**Xenopus laevis ADF-H domain-containing protein (dbn1.L) [A0A974HSH7]**

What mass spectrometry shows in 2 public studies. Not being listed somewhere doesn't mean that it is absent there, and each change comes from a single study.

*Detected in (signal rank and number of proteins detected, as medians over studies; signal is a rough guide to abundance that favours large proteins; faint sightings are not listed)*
- oocytes: no. 3100 of 5100 (1 study)

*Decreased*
- Xenopus laevis A6-MCI kidney epithelial cells (inducible Multicilin) | dexamethasone (72 h) vs not induced | 1.7x (n=3)

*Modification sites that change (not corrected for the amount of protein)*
- S296 phosphorylation (A0A974HSH7): progesterone-matured Xenopus laevis oocytes injected with HA-TRIM21 mRNA | Gwl depletion vs control antibody, at germinal vesicle breakdown | 16x lower (n=5)
- S296 phosphorylation (A0A974HSH7): progesterone-matured Xenopus laevis oocytes injected with HA-TRIM21 mRNA | Gwl depletion vs control antibody, 4 h after germinal vesicle breakdown | 31x lower (n=5)